# CHLRE_01g025400v5 (Uncharacterized protein), Chlamydomonas reinhardtii

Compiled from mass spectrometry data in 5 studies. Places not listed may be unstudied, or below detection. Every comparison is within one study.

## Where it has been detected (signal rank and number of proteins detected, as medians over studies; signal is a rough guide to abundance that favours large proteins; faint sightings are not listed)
- cultured cells; rank 1500 of 7100 (3 studies, 950 to 4700)

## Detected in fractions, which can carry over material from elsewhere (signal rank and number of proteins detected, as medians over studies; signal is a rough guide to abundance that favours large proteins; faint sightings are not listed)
- cultured cells, cilia; rank 17 of 820 (1 study)
- cilia; rank 120 of 1100 (1 study)